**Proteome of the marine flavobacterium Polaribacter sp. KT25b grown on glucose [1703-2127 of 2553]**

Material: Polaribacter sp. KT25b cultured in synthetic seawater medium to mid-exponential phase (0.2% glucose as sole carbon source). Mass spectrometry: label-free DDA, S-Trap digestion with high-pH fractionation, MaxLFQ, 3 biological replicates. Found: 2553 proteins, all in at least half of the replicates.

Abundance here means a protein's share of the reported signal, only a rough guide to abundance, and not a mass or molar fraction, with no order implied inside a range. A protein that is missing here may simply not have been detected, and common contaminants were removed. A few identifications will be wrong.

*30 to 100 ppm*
coaE (Dephospho-CoA kinase); coaX (Type III pantothenate kinase); dxs (1-deoxy-D-xylulose-5-phosphate synthase); fhs (Formate--tetrahydrofolate ligase); glpK (Glycerol kinase); hisF (Imidazole glycerol phosphate synthase subunit HisF); msrA (Peptide methionine sulfoxide reductase MsrA); murB (UDP-N-acetylenolpyruvoylglucosamine reductase); murI (Glutamate racemase); murQ (N-acetylmuramic acid 6-phosphate etherase); nadA (Quinolinate synthase A); nnrE (Bifunctional NAD(P)H-hydrate repair enzyme); nth (Endonuclease III); rimP (Ribosome maturation factor RimP); rlmF (Ribosomal RNA large subunit methyltransferase F); rpmH (50S ribosomal protein L34); rpsU (30S ribosomal protein S21); rsmI (Ribosomal RNA small subunit methyltransferase I); ruvC (Crossover junction endodeoxyribonuclease RuvC); SAMN05216503_0005 (FAD dependent oxidoreductase); SAMN05216503_0010 (Alpha-L-fucosidase); SAMN05216503_0011 (NADH dehydrogenase); SAMN05216503_0012 (Uncharacterized protein).
SAMN05216503_0017 (Glycosyl hydrolases family 43); SAMN05216503_0019 (Sialate O-acetylesterase); SAMN05216503_0021 (Acetyl esterase/lipase); SAMN05216503_0023 (Sialate O-acetylesterase); SAMN05216503_0025 (Uncharacterized protein); SAMN05216503_0028 (Choline-sulfatase); SAMN05216503_0045 (Helix-turn-helix domain-containing protein); SAMN05216503_0058 (HRDC domain-containing protein); SAMN05216503_0061 (Gliding motility-associated C-terminal domain-containing protein); SAMN05216503_0062 (7-keto-8-aminopelargonate synthetase); SAMN05216503_0083 (Glycerate kinase); SAMN05216503_0096 (Two component transcriptional regulator, LuxR family); SAMN05216503_0119 (Threonylcarbamoyl-AMP synthase); SAMN05216503_0122 (Potassium/proton antiporter, CPA1 family); SAMN05216503_0161 (Uncharacterized protein); SAMN05216503_0178 (GSCFA family protein); SAMN05216503_0181 (Murein DD-endopeptidase MepM and murein hydrolase activator NlpD, contain LysM domain); SAMN05216503_0184 (NAD(P)-dependent dehydrogenase, short-chain alcohol dehydrogenase family); SAMN05216503_0193 (Xanthine and CO dehydrogenase maturation factor, XdhC/CoxF family); SAMN05216503_0194 (Outer membrane protein assembly factor BamA); SAMN05216503_0196 (Putative redox protein); SAMN05216503_0212 (Uncharacterized protein); SAMN05216503_0224 (JAB domain-containing protein).
SAMN05216503_0225 (Uncharacterized protein); SAMN05216503_0242 (Nucleotide-binding universal stress protein, UspA family); SAMN05216503_0254 (Uncharacterized protein); SAMN05216503_0257 (Arabinogalactan endo-beta-1,4-galactanase); SAMN05216503_0266 (Regulatory protein, luxR family); SAMN05216503_0279 (Uncharacterized protein); SAMN05216503_0309 (Uncharacterized protein); SAMN05216503_0340 (Uncharacterized protein); SAMN05216503_0347 (Uncharacterized protein); SAMN05216503_0351 (Glucosylceramidase); SAMN05216503_0363 (Uncharacterized membrane protein); SAMN05216503_0372 (Ferredoxin, 2Fe-2S); SAMN05216503_0382 (DUF58 domain-containing protein); SAMN05216503_0423 (Uncharacterized protein); SAMN05216503_0435 (His Kinase A (Phospho-acceptor) domain-containing protein); SAMN05216503_0449 (DNA-binding response regulator, OmpR family, contains REC and winged-helix (WHTH) domain); SAMN05216503_0473 (Por secretion system C-terminal sorting domain-containing protein); SAMN05216503_0478 (Glycosyl hydrolases family 16); SAMN05216503_0483 (Arylsulfatase A); SAMN05216503_0490 (FAD dependent oxidoreductase); SAMN05216503_0491 (Uncharacterized protein); SAMN05216503_0494 (Uncharacterized protein); SAMN05216503_0507 (Beta-galactosidase).
SAMN05216503_0510 (Uncharacterized protein); SAMN05216503_0512 (Arylsulfatase A); SAMN05216503_0513 (Arylsulfatase A); SAMN05216503_0514 (Uncharacterized protein); SAMN05216503_0516 (TonB-linked outer membrane protein, SusC/RagA family); SAMN05216503_0532 (Uncharacterized protein); SAMN05216503_0533 (Uncharacterized protein); SAMN05216503_0564 (DNA-3-methyladenine glycosylase I); SAMN05216503_0568 (Carboxylate-amine ligase); SAMN05216503_0569 (Glutathione synthase/RimK-type ligase, ATP-grasp superfamily); SAMN05216503_0589 (Tetratricopeptide repeat-containing protein); SAMN05216503_0591 (His Kinase A (Phospho-acceptor) domain-containing protein); SAMN05216503_0596 (DNA helicase); SAMN05216503_0626 (Glycosyltransferase involved in cell wall bisynthesis); SAMN05216503_0636 (DUF4136 domain-containing protein); SAMN05216503_0641 (Uncharacterized nucleotidyltransferase); SAMN05216503_0649 (Uncharacterized protein); SAMN05216503_0650 (Uncharacterized protein); SAMN05216503_0651 (Acetyltransferase); SAMN05216503_0652 (Asparagine synthase (Glutamine-hydrolysing)); SAMN05216503_0727 (Predicted ATP-dependent endonuclease of the OLD family, contains P-loop ATPase and TOPRIM domains); SAMN05216503_0731 (Uncharacterized OsmC-related protein); SAMN05216503_0766 (Uncharacterized protein).
SAMN05216503_0786 (General stress protein 26); SAMN05216503_0787 (6-phosphogluconolactonase); SAMN05216503_0788 (Isoquinoline 1-oxidoreductase, alpha subunit); SAMN05216503_0796 (NUDIX domain-containing protein); SAMN05216503_0811 (TonB-linked outer membrane protein, SusC/RagA family); SAMN05216503_0812 (Starch-binding associating with outer membrane); SAMN05216503_0834 (Acetyltransferase (GNAT) family protein); SAMN05216503_0842 (Aldehyde dehydrogenase); SAMN05216503_0845 (PAS fold-containing protein); SAMN05216503_0848 (Uncharacterized protein); SAMN05216503_0873 (Choice-of-anchor A domain-containing protein); SAMN05216503_0926 (Uncharacterized protein); SAMN05216503_0928 (Uncharacterized protein); SAMN05216503_0943 (Uncharacterized protein); SAMN05216503_0950 (Uncharacterized protein); SAMN05216503_0951 (Predicted Zn-dependent peptidase); SAMN05216503_0954 (Putative acetyltransferase); SAMN05216503_0955 (Uncharacterized protein); SAMN05216503_0963 (16S rRNA (Cytidine1402-2'-O)-methyltransferase); SAMN05216503_0969 (Glyceraldehyde 3-phosphate dehydrogenase); SAMN05216503_0986 (Glycosyltransferase, catalytic subunit of cellulose synthase and poly-beta-1,6-N-acetylglucosamine synthase); SAMN05216503_0989 (RNA polymerase sigma factor); SAMN05216503_0991 (Uncharacterized protein).
SAMN05216503_0996 (CotH protein); SAMN05216503_0999 (Uncharacterized protein); SAMN05216503_1016 (SnoaL-like domain-containing protein); SAMN05216503_1020 (Glycosyltransferase involved in cell wall bisynthesis); SAMN05216503_1038 (Uncharacterized protein); SAMN05216503_1056 (Uncharacterized protein); SAMN05216503_1080 (ATP-binding cassette, subfamily B); SAMN05216503_1084 (YbbR-like protein); SAMN05216503_1088 (Translation factor SUA5); SAMN05216503_1092 (Uncharacterized protein); SAMN05216503_1100 (Uncharacterized membrane protein YjjP, DUF1212 family); SAMN05216503_1105 (ATP-dependent DNA helicase RecG); SAMN05216503_1124 (Metal-dependent hydrolase, endonuclease/exonuclease/phosphatase family); SAMN05216503_1125 (Membrane associated serine protease, rhomboid family); SAMN05216503_1129 (Uncharacterized protein); SAMN05216503_1136 (Peptidyl-prolyl cis-trans isomerase); SAMN05216503_1153 (Helix-turn-helix domain-containing protein); SAMN05216503_1156 (Uncharacterized protein YjbI, contains pentapeptide repeats); SAMN05216503_1160 (Por secretion system C-terminal sorting domain-containing protein); SAMN05216503_1169 (GMP synthase-Glutamine amidotransferase); SAMN05216503_1178 (Arsenate reductase); SAMN05216503_1182 (Uncharacterized protein); SAMN05216503_1183 (RNA polymerase sigma-70 factor, ECF subfamily).
SAMN05216503_1186 (Phytoene/squalene synthetase); SAMN05216503_1230 (Carbohydrate binding domain-containing protein); SAMN05216503_1236 (Glucosylceramidase); SAMN05216503_1248 (Predicted PurR-regulated permease PerM); SAMN05216503_1264 (Uncharacterized protein); SAMN05216503_1268 (Enoyl-[acyl-carrier protein] reductase II); SAMN05216503_1277 (Lipopolysaccharide export system permease protein); SAMN05216503_1297 (Predicted oxidoreductase, contains short-chain dehydrogenase (SDR) and DUF2520 domains); SAMN05216503_1303 (Two component transcriptional regulator, LytTR family); SAMN05216503_1318 (Signal transduction histidine kinase); SAMN05216503_1320 (Por secretion system C-terminal sorting domain-containing protein); SAMN05216503_1324 (Peptidase family M23); SAMN05216503_1332 (Metalloenzyme superfamily protein); SAMN05216503_1337 (His Kinase A (Phospho-acceptor) domain-containing protein); SAMN05216503_1338 (Transcriptional regulator, AraC family); SAMN05216503_1344 (OstA-like protein); SAMN05216503_1345 (Regulator of cell morphogenesis and NO signaling); SAMN05216503_1349 (Formylglycine-generating enzyme, required for sulfatase activity, contains SUMF1/FGE domain); SAMN05216503_1352 (Uncharacterized protein); SAMN05216503_1356 (STE24 endopeptidase); SAMN05216503_1359 (RNA methyltransferase, TrmH family); SAMN05216503_1363 (Uncharacterized protein); SAMN05216503_1372 (Uncharacterized protein).
SAMN05216503_1384 (Acyl-CoA thioester hydrolase); SAMN05216503_1387 (Acyl dehydratase); SAMN05216503_1389 (Uncharacterized protein); SAMN05216503_1391 (Outer membrane protein TolC); SAMN05216503_1392 (Multidrug resistance efflux pump); SAMN05216503_1415 (Uncharacterized protein); SAMN05216503_1417 (2-haloacid dehalogenase); SAMN05216503_1421 (Alkylhydroperoxidase AhpD family core domain-containing protein); SAMN05216503_1447 (Oxaloacetate decarboxylase, beta subunit); SAMN05216503_1459 (Kelch motif-containing protein); SAMN05216503_1471 (Predicted amidohydrolase); SAMN05216503_1477 (Uncharacterized protein); SAMN05216503_1479 (Thiol-disulfide isomerase or thioredoxin); SAMN05216503_1487 (Modulator of drug activity B); SAMN05216503_1494 (Thiol-disulfide isomerase or thioredoxin); SAMN05216503_1501 (Opacity protein); SAMN05216503_1504 (Uncharacterized protein); SAMN05216503_1515 (Uncharacterized protein); SAMN05216503_1521 (Histidine kinase); SAMN05216503_1528 (Nudix hydrolase domain-containing protein); SAMN05216503_1529 (Uncharacterized protein); SAMN05216503_1540 (Transcriptional regulator, AraC family); SAMN05216503_1544 (Fur family transcriptional regulator, ferric uptake regulator).
SAMN05216503_1552 (5'-nucleotidase, C-terminal domain); SAMN05216503_1572 (tRNA pseudouridine synthase C); SAMN05216503_1581 (Uncharacterized protein); SAMN05216503_1583 (Radical SAM superfamily protein); SAMN05216503_1596 (C-terminal processing protease CtpA/Prc, contains a PDZ domain); SAMN05216503_1599 (Uncharacterized protein); SAMN05216503_1604 (Uncharacterized protein); SAMN05216503_1618 (Protein phosphatase); SAMN05216503_1625 (Uncharacterized protein); SAMN05216503_1634 (Putative endopeptidase); SAMN05216503_1635 (His Kinase A (Phospho-acceptor) domain-containing protein); SAMN05216503_1660 (DNA mismatch repair protein MutS2); SAMN05216503_1675 (Uncharacterized protein); SAMN05216503_1684 (Alpha-ribazole phosphatase); SAMN05216503_1744 (MutS domain V); SAMN05216503_1746 (Nucleotide-binding universal stress protein, UspA family); SAMN05216503_1758 (Uncharacterized protein); SAMN05216503_1764 (Transcriptional regulator, LacI family); SAMN05216503_1767 (Predicted amidohydrolase); SAMN05216503_1768 (Uncharacterized protein); SAMN05216503_1775 (Histidine phosphatase superfamily (Branch 1)); SAMN05216503_1789 (Cobalt-zinc-cadmium efflux system protein); SAMN05216503_1791 (Uncharacterized protein).
SAMN05216503_1802 (Por secretion system C-terminal sorting domain-containing protein); SAMN05216503_1807 (t(6)A37 threonylcarbamoyladenosine biosynthesis protein TsaE); SAMN05216503_1810 (Uncharacterized conserved protein YdeI, YjbR/CyaY-like superfamily, DUF1801 family); SAMN05216503_1816 (His Kinase A (Phospho-acceptor) domain-containing protein); SAMN05216503_1845 (Lipopolysaccharide export system ATP-binding protein); SAMN05216503_1849 (AB hydrolase-1 domain-containing protein); SAMN05216503_1878 (PAS domain S-box-containing protein); SAMN05216503_1892 (Cu+-exporting ATPase); SAMN05216503_1896 (Uncharacterized protein); SAMN05216503_1900 (Putative membrane protein); SAMN05216503_1901 (bPH_2 domain-containing protein); SAMN05216503_1917 (Alpha-amylase); SAMN05216503_1920 (Putative esterase); SAMN05216503_1936 (Gliding motility-associated C-terminal domain-containing protein); SAMN05216503_1939 (Uncharacterized protein); SAMN05216503_1940 (UvrD-like helicase C-terminal domain-containing protein); SAMN05216503_1943 (16S rRNA (Guanine(966)-N(2))-methyltransferase RsmD); SAMN05216503_1946 (Uncharacterized protein); SAMN05216503_1950 (ATP-dependent DNA helicase RecQ); SAMN05216503_1965 (Uncharacterized protein); SAMN05216503_1968 (Uncharacterized protein); SAMN05216503_1970 (Formylglycine-generating enzyme, required for sulfatase activity, contains SUMF1/FGE domain); SAMN05216503_1981 (Site-specific recombinase XerD).
SAMN05216503_1982 (Uncharacterized protein); SAMN05216503_1986 (Uncharacterized protein); SAMN05216503_1989 (Uncharacterized protein); SAMN05216503_1991 (Uncharacterized protein); SAMN05216503_1992 (Fic family protein); SAMN05216503_1997 (Uncharacterized protein); SAMN05216503_2000 (Phage-related protein); SAMN05216503_2004 (Uncharacterized protein); SAMN05216503_2008 (Uncharacterized protein); SAMN05216503_2014 (DKNYY family protein); SAMN05216503_2021 (Uncharacterized protein); SAMN05216503_2034 (Uncharacterized protein); SAMN05216503_2043 (His Kinase A (Phospho-acceptor) domain-containing protein); SAMN05216503_2052 (Ribonuclease BN, tRNA processing enzyme); SAMN05216503_2057 (DinB superfamily protein); SAMN05216503_2058 (tRNA-binding protein); SAMN05216503_2065 (Amino acid/polyamine/organocation transporter, APC superfamily); SAMN05216503_2070 (RNA polymerase sigma-70 factor, ECF subfamily); SAMN05216503_2077 (Uncharacterized conserved protein); SAMN05216503_2086 (Putative ABC transport system permease protein); SAMN05216503_2090 (Uncharacterized protein); SAMN05216503_2097 (Lipoprotein-releasing system permease protein); SAMN05216503_2099 (Uncharacterized protein).
SAMN05216503_2103 (Uncharacterized protein); SAMN05216503_2107 (Uncharacterized protein); SAMN05216503_2108 (LysM domain-containing protein); SAMN05216503_2139 (Glycosyl transferase family 2); SAMN05216503_2155 (Isopentenyldiphosphate isomerase); SAMN05216503_2158 (DNA polymerase-3 subunit epsilon); SAMN05216503_2159 (Uncharacterized protein); SAMN05216503_2165 (Membrane protein TerC, possibly involved in tellurium resistance); SAMN05216503_2167 (Uncharacterized protein); SAMN05216503_2177 (Protein involved in gliding motility GldF); SAMN05216503_2179 (Nucleoside-diphosphate-sugar epimerase); SAMN05216503_2181 (RDD family protein); SAMN05216503_2184 (Transporter, SSS family); SAMN05216503_2198 (GntR family transcriptional regulator / MocR family aminotransferase); SAMN05216503_2199 (DinB superfamily protein); SAMN05216503_2201 (Uncharacterized protein); SAMN05216503_2202 (Uncharacterized protein); SAMN05216503_2203 (Predicted PurR-regulated permease PerM); SAMN05216503_2206 (Oxidoreductase alpha (Molybdopterin) subunit); SAMN05216503_2207 (Uncharacterized protein); SAMN05216503_2218 (Type I restriction enzyme R Protein); SAMN05216503_2258 (Lipopolysaccharide export system permease protein); SAMN05216503_2275 (Site-specific recombinase XerD).
SAMN05216503_2283 (Type I restriction modification DNA specificity domain-containing protein); SAMN05216503_2287 (Uncharacterized protein); SAMN05216503_2326 (Uncharacterized protein); SAMN05216503_2330 (Uncharacterized protein); SAMN05216503_2331 (Nitroreductase); SAMN05216503_2335 (Uncharacterized protein); SAMN05216503_2339 (cAMP-binding domain of CRP or a regulatory subunit of cAMP-dependent protein kinases); SAMN05216503_2342 (Glycosyltransferase involved in cell wall bisynthesis); SAMN05216503_2347 (Putative MetA-pathway of phenol degradation); SAMN05216503_2370 (DNA-binding transcriptional regulator, MarR family); SAMN05216503_2382 (Por secretion system C-terminal sorting domain-containing protein); SAMN05216503_2384 (Uncharacterized protein); SAMN05216503_2391 (Por secretion system C-terminal sorting domain-containing protein); SAMN05216503_2393 (Arylsulfatase A); SAMN05216503_2396 (Right handed beta helix region); SAMN05216503_2397 (Uncharacterized protein); SAMN05216503_2403 (Arylsulfatase A); SAMN05216503_2407 (Arylsulfatase A); SAMN05216503_2411 (Alpha-L-fucosidase); SAMN05216503_2419 (Uncharacterized conserved protein YbjT, contains NAD(P)-binding and DUF2867 domains); SAMN05216503_2461 (Uncharacterized protein); SAMN05216503_2467 (Uncharacterized protein); SAMN05216503_2474 (Methylmalonyl-CoA mutase).
SAMN05216503_2490 (Uncharacterized nucleotidyltransferase); SAMN05216503_2500 (O-antigen polysaccharide polymerase Wzy); SAMN05216503_2504 (Hexapeptide repeat of succinyl-transferase); SAMN05216503_2508 (Na+-driven multidrug efflux pump); SAMN05216503_2511 (Four helix bundle protein); SAMN05216503_2527 (tRNA pseudouridine synthase); SAMN05216503_2531 (Glutamate dehydrogenase/leucine dehydrogenase); SAMN05216503_2574 (Methyltransferase domain-containing protein); SAMN05216503_2576 (Uncharacterized protein); SAMN05216503_2577 (UPF0313 protein SAMN05216503_2577); SAMN05216503_2598 (Cation:H+ antiporter); SAMN05216503_2601 (Uncharacterized protein); SAMN05216503_2605 (H+/Cl-antiporter ClcA); SAMN05216503_2609 (Cytokinin riboside 5'-monophosphate phosphoribohydrolase); SAMN05216503_2610 (Dihydropteroate synthase); SAMN05216503_2615 (ATP-binding cassette, subfamily B, MsbA); SAMN05216503_2617 (Phosphoesterase); SAMN05216503_2654 (Proton-dependent oligopeptide transporter, POT family); SAMN05216503_2655 (Thioredoxin-related protein); SAMN05216503_2673 (Uncharacterized protein); SAMN05216503_2679 (MoaF domain-containing protein); SAMN05216503_2691 (Linoleoyl-CoA desaturase); SAMN05216503_2697 (Cell division protein FtsQ).
SAMN05216503_2700 (Cell division protein FtsW); SAMN05216503_2704 (Cell division protein FtsI (Penicillin-binding protein 3)); SAMN05216503_2710 (Ribosomal large subunit pseudouridine synthase D); SAMN05216503_2719 (Protein SCO1/2); SAMN05216503_2722 (Uncharacterized protein); SAMN05216503_2723 (Iron complex outermembrane recepter protein); SAMN05216503_2730 (Uncharacterized protein); SAMN05216503_2742 (Cytochrome c oxidase assembly protein subunit 15); SAMN05216503_2743 (Molybdopterin synthase subunit MoaE); SAMN05216503_2745 (Ser/Thr protein kinase RdoA involved in Cpx stress response, MazF antagonist); SAMN05216503_2769 (Uncharacterized protein); SAMN05216503_2776 (Elp3 domain-containing protein); SAMN05216503_2785 (Starch-binding associating with outer membrane); SAMN05216503_2789 (Uncharacterized protein); SAMN05216503_2799 (Uncharacterized protein); SAMN05216503_2802 (Uncharacterized protein); SAMN05216503_2805 (Uncharacterized protein); SAMN05216503_2808 (Two component transcriptional regulator, LytTR family); SAMN05216503_2826 (Uncharacterized protein); SAMN05216503_2830 (Uncharacterized protein); SAMN05216503_2861 (Lipoprotein-releasing system permease protein); SAMN05216503_2864 (Histidine kinase domain-containing protein); SAMN05216503_2867 (F-type H+-transporting ATPase subunit epsilon).
SAMN05216503_2876 (Outer membrane receptor for ferrienterochelin and colicins); SAMN05216503_2884 (DNA processing protein); SAMN05216503_2887 (Mechanosensitive ion channel); SAMN05216503_2888 (Septal ring factor EnvC, activator of murein hydrolases AmiA and AmiB); SAMN05216503_2890 (Uncharacterized protein); SAMN05216503_2893 (DNA_pol_B_exo2 domain-containing protein); SAMN05216503_2898 (Putative colanic acid biosysnthesis UDP-glucose lipid carrier transferase); SAMN05216503_2935 (Outer membrane protein TolC); SAMN05216503_2938 (Cytochrome bd-I ubiquinol oxidase subunit 2 apoprotein); SAMN05216503_2940 (Peroxiredoxin, SACOL1771 subfamily); SAMN05216503_2961 (SdpI/YhfL protein family protein); SAMN05216503_2975 (3-oxoacid CoA-transferase subunit A); SAMN05216503_2986 (Putative protease); SAMN05216503_3013 (DUF1456 domain-containing protein); SAMN05216503_3025 (Glycosyltransferase involved in cell wall bisynthesis); SAMN05216503_3037 (Magnesium chelatase family protein); SAMN05216503_3048 (Iron complex outermembrane recepter protein); SAMN05216503_3075 (Endonuclease/Exonuclease/phosphatase family protein); SAMN05216503_3077 (DNA-binding protein HU-beta); SAMN05216503_3082 (MutS domain V); SAMN05216503_3085 (Cyclic pyranopterin monophosphate synthase); SAMN05216503_3087 (Molybdopterin molybdenumtransferase); SAMN05216503_3088 (GTP 3',8-cyclase).
SAMN05216503_3090 (Sulf_transp domain-containing protein); SAMN05216503_3091 (3-deoxy-D-manno-octulosonic acid transferase); SAMN05216503_3092 (Two component transcriptional regulator, LytTR family); SAMN05216503_3093 (Two-component sensor histidine kinase, contains HisKA and HATPase domains); SAMN05216503_3110 (Por secretion system C-terminal sorting domain-containing protein); SAMN05216503_3111 (Transcriptional regulator, TraR/DksA family); SAMN05216503_3129 (PD-(D/E)XK nuclease superfamily protein); SAMN05216503_3163 (40-residue YVTN family beta-propeller repeat-containing protein); SAMN05216503_3203 (Two component transcriptional regulator, LuxR family); SAMN05216503_3211 (Uncharacterized protein); SAMN05216503_3221 (SusD family protein); SAMN05216503_3222 (TonB-linked outer membrane protein, SusC/RagA family); SAMN05216503_3225 (Two component transcriptional regulator, LytTR family); SAMN05216503_3233 (SnoaL-like domain-containing protein); SAMN05216503_3234 (Uncharacterized protein); SAMN05216503_3237 (ABC-type Fe3+/spermidine/putrescine transport systems, ATPase components); SAMN05216503_3249 (Uncharacterized protein); SAMN05216503_3268 (Uncharacterized protein); SAMN05216503_3298 (DNA-binding transcriptional regulator GbsR, MarR family); SAMN05216503_3302 (Universal stress protein family protein); SAMN05216503_3307 (Transporter, NhaC family); SAMN05216503_3309 (Uncharacterized protein); SAMN05216503_3311 (Two component transcriptional regulator, LytTR family).
SAMN05216503_3312 (Pyridoxamine 5'-phosphate oxidase); SAMN05216503_3319 (Alpha-glucosidase); SAMN05216503_3334 (Uncharacterized conserved protein YbjQ, UPF0145 family); SAMN05216503_3355 (Uncharacterized protein); SAMN05216503_3372 (Magnesium transporter MgtE); SAMN05216503_3375 (Uncharacterized protein); SAMN05216503_3397 (Pimeloyl-ACP methyl ester carboxylesterase); SAMN05216503_3412 (Cupin domain protein); SAMN05216503_3413 (Transcriptional regulator, BadM/Rrf2 family); SAMN05216503_3435 (Ribonuclease H); SAMN05216503_3440 (Uncharacterized protein); SAMN05216503_3444 (Uncharacterized protein); SAMN05216503_3445 (Uncharacterized protein); SAMN05216503_3446 (HNHc domain-containing protein); SAMN05216503_3447 (Single-stranded DNA-binding protein); SAMN05216503_3449 (Isoquinoline 1-oxidoreductase, beta subunit); SAMN05216503_3477 (Allantoinase); SAMN05216503_3479 (Xanthine dehydrogenase small subunit); SAMN05216503_3488 (UDP-2,3-diacylglucosamine hydrolase); SAMN05216503_3490 (dCMP deaminase); SAMN05216503_3499 (Starch-binding associating with outer membrane); SAMN05216503_3501 (Por secretion system C-terminal sorting domain-containing protein); SAMN05216503_3505 (Metallo-beta-lactamase family protein).
SAMN05216503_3507 (Nucleotide-binding universal stress protein, UspA family); SAMN05216503_3508 (Nucleotide-binding universal stress protein, UspA family); SAMN05216503_3520 (Curved DNA-binding protein); SAMN05216503_3539 (Por secretion system C-terminal sorting domain-containing protein); SAMN05216503_3543 (Arylsulfatase A); selO (Protein adenylyltransferase SelO); tadA (tRNA-specific adenosine deaminase); tilS (tRNA(Ile)-lysidine synthase); truA (tRNA pseudouridine synthase A); uppP (Undecaprenyl-diphosphatase); uvrC (UvrABC system protein C).